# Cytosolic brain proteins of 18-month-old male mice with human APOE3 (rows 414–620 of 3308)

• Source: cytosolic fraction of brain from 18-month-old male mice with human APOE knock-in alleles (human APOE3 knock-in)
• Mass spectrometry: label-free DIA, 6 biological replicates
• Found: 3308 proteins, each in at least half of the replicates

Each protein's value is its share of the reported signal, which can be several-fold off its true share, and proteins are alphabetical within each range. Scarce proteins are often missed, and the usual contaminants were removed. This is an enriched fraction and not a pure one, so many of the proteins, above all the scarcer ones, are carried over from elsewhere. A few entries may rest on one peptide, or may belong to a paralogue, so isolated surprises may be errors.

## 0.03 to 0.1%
• Alanine--tRNA ligase, cytoplasmic (Aars1): annotated in: cytoplasm and nucleus
• Acyl-coenzyme A thioesterase 9, mitochondrial (Acot9): annotated in: mitochondrion
• Actin-related protein 3B (Actr3b): annotated in: cytoplasm and cytoskeleton
• S-adenosylhomocysteine hydrolase-like protein 1 (Ahcyl1): annotated in: endoplasmic reticulum and cytoplasm
• Activator of 90 kDa heat shock protein ATPase homolog 1 (Ahsa1): annotated in: cytoplasm and cytosol
• Aldehyde dehydrogenase 1A1 (Aldh1a1): annotated in: cytoplasm and cytosol
• Alpha-aminoadipic semialdehyde dehydrogenase (Aldh7a1): annotated in: cytoplasm and cytosol
• Acidic leucine-rich nuclear phosphoprotein 32 family member A (Anp32a): annotated in: nucleus and cytoplasm
• AP-1 complex subunit beta-1 (Ap1b1): annotated in: cytoplasmic vesicle and clathrin-coated vesicle membrane
• Actin-related protein 2/3 complex subunit 3 (Arpc3): annotated in: cytoplasm and cytoskeleton
• Sodium/potassium-transporting ATPase subunit beta-2 (Atp1b2): annotated in: cell membrane
• V-type proton ATPase subunit C 1 (Atp6v1c1): annotated in: cytoplasmic vesicle and secretory vesicle
• Carbonic anhydrase-related protein (Ca8)
• Adenylyl cyclase-associated protein 1 (Cap1): annotated in: cell membrane
• Carbonyl reductase [NADPH] 3 (Cbr3): annotated in: cytoplasm
• T-complex protein 1 subunit beta (Cct2): annotated in: cytoplasm
• Cyclin-dependent kinase 5 (Cdk5): annotated in: nucleus and cytoplasm
• Cytoskeleton-associated protein 5 (Ckap5): annotated in: cytoplasm and cytoskeleton
• Clustered mitochondria protein homolog (Cluh): annotated in: cytoplasm and cytoplasmic granule
• Coactosin-like protein (Cotl1): annotated in: cytoplasm and cytoskeleton
• Exportin-2 (Cse1l): annotated in: cytoplasm and nucleus
• Aspartate--tRNA ligase, cytoplasmic (Dars1): annotated in: cytoplasm
• Elongation factor 1-beta (Eef1b)
• Elongation factor 1-delta (Eef1d): annotated in: nucleus
• Eukaryotic translation initiation factor 4B (Eif4b)
• Mammalian ependymin-related protein 1 (Epdr1): annotated in: lysosome and secreted
• Ezrin (Ezr): annotated in: apical cell membrane and cell projection
• Glycine--tRNA ligase (Gars1): annotated in: cytoplasm and mitochondrion
• ATPase GET3 (Get3): annotated in: cytoplasm and endoplasmic reticulum
• Glyoxalase domain-containing protein 4 (Glod4): annotated in: mitochondrion
• Glutathione S-transferase A4 (Gsta4): annotated in: cytoplasm
• High mobility group protein B1 (Hmgb1): annotated in: nucleus and cytoplasm
• Heat shock protein 105 kDa (Hsph1): annotated in: cytoplasm and nucleus
• Lipopolysaccharide-responsive and beige-like anchor protein (Lrba): annotated in: cell membrane and endoplasmic reticulum
• Leukotriene A-4 hydrolase (Lta4h): annotated in: cytoplasm
• Mitogen-activated protein kinase 10 (Mapk10): annotated in: cytoplasm and membrane
• Mitogen-activated protein kinase 3 (Mapk3): annotated in: cytoplasm and nucleus
• Microtubule-associated protein RP/EB family member 3 (Mapre3): annotated in: cytoplasm and cytoskeleton
• C-1-tetrahydrofolate synthase, cytoplasmic (Mthfd1): annotated in: cytoplasm
• Myotrophin (Mtpn): annotated in: cytoplasm and nucleus
• Unconventional myosin-Va (Myo5a)
• Nucleolin (Ncl): annotated in: nucleus and nucleolus
• Na(+)/H(+) exchange regulatory cofactor NHE-RF1 (Nherf1): annotated in: cytoplasm and apical cell membrane
• NIF3-like protein 1 (Nif3l1): annotated in: cytoplasm and nucleus
• Nucleoside diphosphate kinase 3 (Nme3): annotated in: mitochondrion and cytoplasm
• NSFL1 cofactor p47 (Nsfl1c): annotated in: nucleus and Golgi
• Propionyl-CoA carboxylase alpha chain, mitochondrial (Pcca): annotated in: mitochondrion
• Phytanoyl-CoA hydroxylase-interacting protein (Phyhip)
• Phosphatidylinositol 4-phosphate 5-kinase type-1 gamma (Pip5k1c): annotated in: cell membrane and endomembrane system
• Peptidyl-prolyl cis-trans isomerase D (Ppid): annotated in: cytoplasm and nucleus
• Protein phosphatase methylesterase 1 (Ppme1)
• Protein kinase C gamma type (Prkcg): annotated in: cytoplasm and perinuclear region
• Phosphoribosyl pyrophosphate synthase-associated protein 2 (Prpsap2)
• Proteasome subunit alpha type-4 (Psma4): annotated in: cytoplasm and nucleus
• Ras-related protein Rab-5C (Rab5c): annotated in: cell membrane and early endosome membrane
• Ras-related protein Rab-6A (Rab6a): annotated in: Golgi and cytoplasmic vesicle
• Large ribosomal subunit protein eL18 (Rpl18): annotated in: cytoplasm and cytosol
• Large ribosomal subunit protein eL27 (Rpl27): annotated in: cytoplasm and cytosol
• Large ribosomal subunit protein uL4 (Rpl4): annotated in: cytoplasm
• Large ribosomal subunit protein eL8 (Rpl7a): annotated in: cytoplasm
• Large ribosomal subunit protein P2 (Rplp2)
• Small ribosomal subunit protein uS15 (Rps13): annotated in: cytoplasm and nucleus
• Small ribosomal subunit protein uS11 (Rps14): annotated in: cytoplasm and nucleus
• Small ribosomal subunit protein uS8 (Rps15a): annotated in: cytoplasm and nucleus
• Small ribosomal subunit protein uS5 (Rps2): annotated in: cytoplasm and nucleus
• Protein RUFY3 (Rufy3): annotated in: cytoplasm and endomembrane system
• Neuronal-specific septin-3 (Septin3): annotated in: cytoplasm and cytoskeleton
• Leukocyte elastase inhibitor A (Serpinb1a): annotated in: secreted and cytoplasm
• Excitatory amino acid transporter 1 (Slc1a3): annotated in: cell membrane
• Probable proton-coupled zinc antiporter SLC30A3 (Slc30a3): annotated in: cytoplasmic vesicle and secretory vesicle
• Sepiapterin reductase (Spr): annotated in: cytoplasm
• Transaldolase (Taldo1): annotated in: nucleus and cytoplasm
• Toll-interacting protein (Tollip): annotated in: cytoplasm and endosome
• Thioredoxin domain-containing protein 17 (Txndc17): annotated in: cytoplasm
• Thioredoxin reductase 1, cytoplasmic (Txnrd1): annotated in: cytoplasm
• NEDD8-conjugating enzyme Ubc12 (Ube2m)
• Vesicle-associated membrane protein-associated protein A (Vapa): annotated in: endoplasmic reticulum and cell membrane
• WW domain-binding protein 2 (Wbp2): annotated in: cytoplasm and nucleus

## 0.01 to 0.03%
• Complex I assembly factor ACAD9, mitochondrial (Acad9): annotated in: mitochondrion
• Long-chain specific acyl-CoA dehydrogenase, mitochondrial (Acadl): annotated in: mitochondrion
• Acetyl-CoA acetyltransferase, cytosolic (Acat2): annotated in: cytoplasm and cytosol
• Acyl-coenzyme A thioesterase 13 (Acot13): annotated in: cytoplasm and cytosol
• Acyl-coenzyme A thioesterase 2, mitochondrial (Acot2): annotated in: mitochondrion
• Medium-chain acyl-CoA ligase ACSF2, mitochondrial (Acsf2): annotated in: mitochondrion
• Acylphosphatase-1 (Acyp1)
• Aldehyde dehydrogenase, cytosolic 1 (Aldh1a7): annotated in: cytoplasm
• Aldehyde dehydrogenase X, mitochondrial (Aldh1b1): annotated in: mitochondrion
• Succinate-semialdehyde dehydrogenase, mitochondrial (Aldh5a1): annotated in: mitochondrion
• 4-trimethylaminobutyraldehyde dehydrogenase (Aldh9a1): annotated in: cytoplasm and cytosol
• Ankyrin-2 (Ank2): annotated in: cytoplasm and cytoskeleton
• ADP-ribosylation factor-like protein 3 (Arl3): annotated in: Golgi and cytoplasm
• Arsenite methyltransferase (As3mt): annotated in: cytoplasm and cytosol
• Aspartoacylase (Aspa): annotated in: cytoplasm and nucleus
• Argininosuccinate synthase (Ass1): annotated in: cytoplasm and cytosol
• Bifunctional purine biosynthesis protein ATIC (Atic): annotated in: cytoplasm and cytosol
• Copper transport protein ATOX1 (Atox1)
• Branched-chain-amino-acid aminotransferase, cytosolic (Bcat1): annotated in: cytoplasm
• CaM kinase-like vesicle-associated protein (Camkv): annotated in: cell membrane and cytoplasmic vesicle membrane
• Calcium-regulated heat stable protein 1 (Carhsp1): annotated in: cytoplasm and p-body
• T-complex protein 1 subunit zeta (Cct6a): annotated in: cytoplasm
• T-complex protein 1 subunit eta (Cct7): annotated in: cytoplasm
• Cell division control protein 42 homolog (Cdc42): annotated in: cell membrane and midbody
• COP9 signalosome complex subunit 2 (Cops2): annotated in: cytoplasm and nucleus
• COP9 signalosome complex subunit 6 (Cops6): annotated in: cytoplasm and nucleus
• Complexin-2 (Cplx2): annotated in: cytoplasm and cytosol
• Cysteine-rich protein 2 (Crip2)
• Cathepsin B (Ctsb): annotated in: lysosome and melanosome
• Protein CutA (Cuta)
• Cytoplasmic FMR1-interacting protein 2 (Cyfip2): annotated in: cytoplasm and nucleus
• Dynactin subunit 1 (Dctn1): annotated in: cytoplasm and cytoskeleton
• DNA damage-binding protein 1 (Ddb1): annotated in: cytoplasm and nucleus
• ATP-dependent RNA helicase DDX3Y (Ddx3y): annotated in: cytoplasm and nucleus
• Probable ATP-dependent RNA helicase DDX5 (Ddx5): annotated in: nucleus and nucleolus
• GTP-binding protein Di-Ras2 (Diras2): annotated in: cell membrane
• Dual specificity protein phosphatase 3 (Dusp3): annotated in: nucleus and cytoplasm
• Cytoplasmic dynein 1 intermediate chain 1 (Dync1i1): annotated in: cytoplasm and chromosome
• Cytoplasmic dynein 1 light intermediate chain 1 (Dync1li1): annotated in: cytoplasm and chromosome
• EH domain-containing protein 3 (Ehd3): annotated in: recycling endosome membrane and cell membrane
• Enolase-phosphatase E1 (Enoph1): annotated in: cytoplasm and nucleus
• Epsin-1 (Epn1): annotated in: cytoplasm and cell membrane
• Fumarylacetoacetase (Fah)
• RNA-binding protein FUS (Fus): annotated in: nucleus
• Glucose-6-phosphate 1-dehydrogenase X (G6pdx): annotated in: cytoplasm and cytosol
• Neutral alpha-glucosidase AB (Ganab): annotated in: endoplasmic reticulum and Golgi
• Glutaredoxin-3 (Glrx3): annotated in: cytoplasm and cytosol
• Guanine nucleotide-binding protein G(I)/G(S)/G(T) subunit beta-1 (Gnb1)
• Gelsolin (Gsn): annotated in: cytoplasm and cytoskeleton
• Histone H1.4 (H1-4): annotated in: nucleus and chromosome
• Histone H4 (H4c1): annotated in: nucleus and chromosome
• Hydroxyacyl-coenzyme A dehydrogenase, mitochondrial (Hadh): annotated in: mitochondrion and nucleus
• Hippocalcin-like protein 4 (Hpcal4)
• Isocitrate dehydrogenase [NAD] subunit gamma 1, mitochondrial (Idh3g): annotated in: mitochondrion
• Importin-5 (Ipo5): annotated in: cytoplasm and nucleus
• Inositol-3-phosphate synthase 1 (Isyna1): annotated in: cytoplasm
• Far upstream element-binding protein 2 (Khsrp): annotated in: nucleus and cytoplasm
• Importin subunit beta-1 (Kpnb1): annotated in: cytoplasm and nucleus
• Dual specificity mitogen-activated protein kinase kinase 4 (Map2k4): annotated in: cytoplasm and nucleus
• Beta-soluble NSF attachment protein (Napb): annotated in: membrane
• Asparagine--tRNA ligase, cytoplasmic (Nars1): annotated in: cytoplasm
• Neurobeachin (Nbea): annotated in: membrane and endomembrane system
• Neurofilament heavy polypeptide (Nefh): annotated in: cytoplasm and cytoskeleton
• Nucleophosmin (Npm1): annotated in: nucleus and nucleolus
• Ornithine aminotransferase, mitochondrial (Oat): annotated in: mitochondrion
• Protein kinase C and casein kinase substrate in neurons protein 1 (Pacsin1): annotated in: cytoplasm and cell projection
• Poly(rC)-binding protein 2 (Pcbp2): annotated in: nucleus and cytoplasm
• Dual specificity calcium/calmodulin-dependent 3',5'-cyclic nucleotide phosphodiesterase 1B (Pde1b): annotated in: cytoplasm and cytosol
• 6-phosphogluconolactonase (Pgls): annotated in: cytoplasm
• Membrane-associated progesterone receptor component 1 (Pgrmc1): annotated in: microsome membrane and endoplasmic reticulum
• PHD finger protein 24 (Phf24)
• Phosphatidylinositol 5-phosphate 4-kinase type-2 beta (Pip4k2b): annotated in: endoplasmic reticulum and cell membrane
• Plastin-3 (Pls3): annotated in: cytoplasm
• Protein phosphatase 1 regulatory subunit 1B (Ppp1r1b): annotated in: cytoplasm
• Serine/threonine-protein phosphatase 2A 55 kDa regulatory subunit B alpha isoform (Ppp2r2a)
• Serine/threonine-protein phosphatase 2B catalytic subunit gamma isoform (Ppp3cc): annotated in: mitochondrion
• cAMP-dependent protein kinase catalytic subunit alpha (Prkaca): annotated in: cytoplasm and cell membrane
• Ribose-phosphate pyrophosphokinase 1 (Prps1)
• Proteasome subunit alpha type-3 (Psma3): annotated in: cytoplasm and nucleus
• Proteasome subunit alpha type-5 (Psma5): annotated in: cytoplasm and nucleus
• Proteasome subunit beta type-4 (Psmb4): annotated in: cytoplasm and nucleus
• Proteasome subunit beta type-5 (Psmb5): annotated in: cytoplasm and nucleus
• 26S proteasome regulatory subunit 4 (Psmc1): annotated in: cytoplasm and nucleus
• 26S proteasome regulatory subunit 7 (Psmc2): annotated in: cytoplasm
• 26S proteasome regulatory subunit 6A (Psmc3): annotated in: cytoplasm and nucleus
• 26S proteasome regulatory subunit 6B (Psmc4): annotated in: cytoplasm and nucleus
• 26S proteasome non-ATPase regulatory subunit 14 (Psmd14)
• Parathymosin (Ptms)
• Ras-related protein Rab-17 (Rab17): annotated in: recycling endosome membrane and melanosome
• Ras-related protein Rab-3D (Rab3d): annotated in: cell membrane
• Transforming protein RhoA (Rhoa): annotated in: cell membrane and cytoplasm
• Large ribosomal subunit protein uL16 (Rpl10): annotated in: cytoplasm
• Large ribosomal subunit protein eL15 (Rpl15): annotated in: cytoplasm
• Large ribosomal subunit protein uL22 (Rpl17): annotated in: cytoplasm
• Large ribosomal subunit protein eL21 (Rpl21): annotated in: cytoplasm and cytosol
• Large ribosomal subunit protein uL23 (Rpl23a): annotated in: cytoplasm and nucleus
• Large ribosomal subunit protein eL24 (Rpl24): annotated in: cytoplasm
• Large ribosomal subunit protein uL24 (Rpl26): annotated in: cytoplasm
• Small ribosomal subunit protein uS12 (Rps23): annotated in: cytoplasm and cytosol
• Small ribosomal subunit protein eS24 (Rps24): annotated in: cytoplasm and nucleus
• Small ribosomal subunit protein eS1 (Rps3a): annotated in: cytoplasm and nucleus
• Small ribosomal subunit protein eS8 (Rps8): annotated in: cytoplasm and membrane
• RNA-splicing ligase RtcB homolog (Rtcb): annotated in: nucleus and cytoplasm
• Protein S100-B (S100b): annotated in: cytoplasm and nucleus
• Septin-4 (Septin4): annotated in: cytoplasm and cell projection
• Endophilin-B2 (Sh3glb2): annotated in: cytoplasm
• Vesicular glutamate transporter 1 (Slc17a7): annotated in: cytoplasmic vesicle and secretory vesicle
• Solute carrier family 25 member 3 (Slc25a3): annotated in: mitochondrion
• Synaptosomal-associated protein 25 (Snap25): annotated in: cytoplasm and perinuclear region
• Synaptosomal-associated protein 47 (Snap47): annotated in: endomembrane system and cytoplasm
• Sorting nexin-12 (Snx12): annotated in: membrane
• Serine racemase (Srr)
• Serine/arginine-rich splicing factor 3 (Srsf3): annotated in: nucleus and cytoplasm
• STE20/SPS1-related proline-alanine-rich protein kinase (Stk39): annotated in: cytoplasm and nucleus
• Syntaxin-1B (Stx1b): annotated in: membrane
• Synaptic vesicle glycoprotein 2A (Sv2a): annotated in: presynapse and cytoplasmic vesicle
• T-complex protein 1 subunit alpha (Tcp1): annotated in: cytoplasm and cytosol
• Serotransferrin (Tf): annotated in: secreted
• Tropomyosin alpha-3 chain (Tpm3): annotated in: cytoplasm and cytoskeleton
• Translin (Tsn): annotated in: cytoplasm and nucleus
• Tubulin alpha-8 chain (Tuba8): annotated in: cytoplasm and cytoskeleton
• Tubulin beta-1 chain (Tubb1): annotated in: cytoplasm and cytoskeleton
• Elongation factor Tu, mitochondrial (Tufm): annotated in: mitochondrion
• Thioredoxin-like protein 1 (Txnl1): annotated in: cytoplasm and nucleus
• Ubiquilin-1 (Ubqln1): annotated in: nucleus and cytoplasm
• UTP--glucose-1-phosphate uridylyltransferase (Ugp2): annotated in: cytoplasm
• Valine--tRNA ligase (Vars1)
• Tryptophan--tRNA ligase, cytoplasmic (Wars1): annotated in: cytoplasm
• Tyrosine--tRNA ligase, cytoplasmic (Yars1): annotated in: cytoplasm and nucleus